# Escherichia coli Transaldolase A (talA)

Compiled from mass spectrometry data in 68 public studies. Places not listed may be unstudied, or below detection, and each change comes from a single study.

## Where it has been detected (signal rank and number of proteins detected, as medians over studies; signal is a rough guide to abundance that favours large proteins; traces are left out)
- cultured cells (Escherichia coli with Escherichia phage hildybeyeler)  no. 120 of 2400 (1 study)
- biofilm  no. 250 of 2100 (2 studies, 220 to 290)
- adhered cells  no. 210 of 1000 (1 study)
- cultured cells (Escherichia coli with Eggerthella lenta)  no. 290 of 1300 (1 study)
- cultured cells  no. 330 of 1700 (55 studies, middle half 130 to 580)
- bdelloplasts (Escherichia coli with Bdellovibrio bacteriovorus)  no. 300 of 670 (1 study)
- cultured cells (Escherichia coli with Escherichia virus T7)  no. 680 of 2700 (1 study)

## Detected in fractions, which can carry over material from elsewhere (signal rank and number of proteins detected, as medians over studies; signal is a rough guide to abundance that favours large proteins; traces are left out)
- cultured cells, Tris-soluble fraction  no. 120 of 830 (1 study)
- cultured cells, soluble fraction  no. 200 of 2100 (1 study)
- cultured cells, insoluble fraction  no. 210 of 1300 (2 studies, 70 to 350)
- culture medium (Escherichia phage lambda with Escherichia coli)  no. 260 of 1500 (1 study)
- cultured cells, OOPS interphase  no. 240 of 1100 (1 study)
- cultured cells, protein aggregates  no. 440 of 2400 (1 study)
- cultured cells, 20S particles  no. 310 of 1100 (1 study)
- cultured cells, soluble high molecular weight fraction  no. 470 of 1800 (1 study)

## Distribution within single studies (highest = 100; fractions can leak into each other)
- fractions of cultured cells: Tris-soluble fraction 100

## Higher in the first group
- pta mutant vs wild type, in Escherichia coli cells: 1.6x (n=3)
- editing-deficient IleRS vs wild-type IleRS, both with clpB deletion and norvaline added, in Escherichia coli K-12 cells: 1.6x (n=4)
- norvaline added vs no addition, editing-deficient IleRS with clpB deletion, in Escherichia coli K-12 cells: 1.6x (n=4)
- fur deletion vs wild type, anaerobic growth, in uropathogenic Escherichia coli CFT073 cells grown in MOPS glucose minimal medium: 2x (n=3)
- early stationary phase vs exponential phase, in Escherichia coli K-12 DH5α cells grown in M9LB medium: 1.6x (n=3)
- exponential phase vs lag phase, in OOPS interphase (protein-RNA adducts) from UV-cross-linked Escherichia coli K-12 DH5α cells grown in M9LB medium: 1.5x (n=3)
- early stationary phase vs exponential phase, in OOPS interphase (protein-RNA adducts) from UV-cross-linked Escherichia coli K-12 DH5α cells grown in M9LB medium: 1.3x (n=3)
- nitroxoline-resistant mutant M7 vs wild type, in Escherichia coli ATCC 25922 grown to early stationary phase in Mueller-Hinton broth: 1.7x (n=4)
- lon E240K suppressor vs rnpA49 parent, both at 30 C, in Escherichia coli K-12 MG1655 cultures: 1.4x (n=2)
- argR deletion vs wild type, both in glucose, in Escherichia coli BW25113 cells grown in M9 minimal medium: 1.5x (n=3)
- argR deletion vs wild type, both in glucose plus L-arginine, in Escherichia coli BW25113 cells grown in M9 minimal medium: 2x (n=3)
- argR deletion vs wild type, both in glucose plus casamino acids, in Escherichia coli BW25113 cells grown in M9 minimal medium: 1.8x (n=3)
- Resc4 expression vs natural metC expression, in soluble fraction of E. coli delta metC cells grown in minimal medium to stationary phase: 2.1x (n=3)

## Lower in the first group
- periplasmic hGH production (DsbA signal peptide) vs empty vector, in Escherichia coli W3110 Δrha cells carrying a rhamnose-inducible expression vector, grown in LB: 2.6x (n=3)
- periplasmic hGH production (Hbp signal peptide) vs empty vector, in Escherichia coli W3110 Δrha cells carrying a rhamnose-inducible expression vector, grown in LB: quantified only in empty vector (n=3)
- periplasmic hGH production (OmpA signal peptide) vs empty vector, in Escherichia coli W3110 Δrha cells carrying a rhamnose-inducible expression vector, grown in LB: 4.4x (n=3)
- 90 min outgrowth vs stationary phase (0 min), in Escherichia coli K-12 cells growing in LB: 4.6x (n=2)
- relA spoT double mutant vs wild type, in Escherichia coli MG1655 cultures grown to mid-log phase: 1.9x (n=3)
- hfq deletion vs wild type, in Escherichia coli K-12 MG1655 cells grown in Gutnick minimal medium and nitrogen-starved for 24 h: 2.8x (n=3)
- reduced CM-AMP1 (sub-lethal) vs untreated, in Escherichia coli K-12 cultures: 1.9x (n=5)
- tusA deletion vs wild type, in Escherichia coli BW25113 cells grown anaerobically in LB with nitrate: 3.1x (n=3)
- mnmA deletion vs wild type, in Escherichia coli BW25113 cells grown anaerobically in LB with nitrate: 1.8x (n=3)
- K4M* strain vs K4e parental strain, during mevalonate production, in engineered formatotrophic Escherichia coli K4 strains carrying the mevalonate pathway plasmid: 1.7x (n=4)
- evolved K4Me1 vs K4e parental strain, during mevalonate production, in engineered formatotrophic Escherichia coli K4 strains carrying the mevalonate pathway plasmid: 2.2x (n=4)
- evolved K4Me2 vs K4e parental strain, during mevalonate production, in engineered formatotrophic Escherichia coli K4 strains carrying the mevalonate pathway plasmid: 4.5x (n=4)
- K4M* strain vs K4e parental strain, in engineered formatotrophic Escherichia coli K4 strains: 1.5x (n=3); this study has 2 more such comparisons
- glucose plus casamino acids vs glucose only, wild type, in Escherichia coli BW25113 cells grown in M9 minimal medium: 2.1x (n=3)
- glucose plus casamino acids vs glucose only, argR deletion, in Escherichia coli BW25113 cells grown in M9 minimal medium: 1.7x (n=3)
- glucose plus casamino acids vs glucose only, strain LY177, in Escherichia coli cells grown in M9 minimal medium: 2.9x (n=3)

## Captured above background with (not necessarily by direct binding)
- Resc4 pull-down vs column without bait, in soluble lysate of Escherichia coli on Ni-NTA columns: quantified only in Resc4 bait (n=2)

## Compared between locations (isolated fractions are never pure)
- Tris/Triton X-100-soluble fraction vs Tris-soluble fraction, in Escherichia coli K-12 MG1655 cells grown in LB to early stationary phase: quantified only in Tris-soluble (n=3)
- outer membrane vesicles vs parent whole bacteria, in Escherichia coli cultured cells: 16x lower (n=3)